## Gallus gallus TWF2 Twinfilin-2 [Q5ZM35]

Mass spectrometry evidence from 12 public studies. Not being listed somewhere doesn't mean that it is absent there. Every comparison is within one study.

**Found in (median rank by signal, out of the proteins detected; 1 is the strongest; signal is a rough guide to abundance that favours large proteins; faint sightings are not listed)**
  bursa of Fabricius (Gallus gallus with Reticuloendotheliosis virus) | rank 590 of 5600 (1 study)
  DF-1 cells | rank 600 of 2800 (1 study)
  breast muscle | rank 410 of 1300 (1 study)
  DT40 cells | rank 900 of 5100 (2 studies, 560 to 1200)
  DF-1 cells (Gallus gallus with Infectious bursal disease virus) | rank 710 of 2900 (1 study)
  embryonic fibroblasts | rank 660 of 2300 (1 study)
  chondrogenic micromass culture | rank 1400 of 5900 (1 study)
  skeletal muscle | rank 640 of 1000 (1 study)
  brain | rank 1900 of 6300 (1 study)
  midbrain | rank 2000 of 5800 (1 study)
  liver | rank 2400 of 5300 (1 study)

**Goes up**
  day 15 vs day 1 of chondrogenic culture [chondrogenic micromass cultures from chicken embryonic limb bud chondroprogenitor cells]: 1.6-fold (n=3)

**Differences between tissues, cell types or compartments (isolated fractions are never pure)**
  migrasomes (collagen) vs cell body [Gallus gallus embryo cells]: 1.3-fold lower (n=3)
  migrasomes (trypsin) vs cell body [Gallus gallus embryo cells]: 1.6-fold lower (n=2)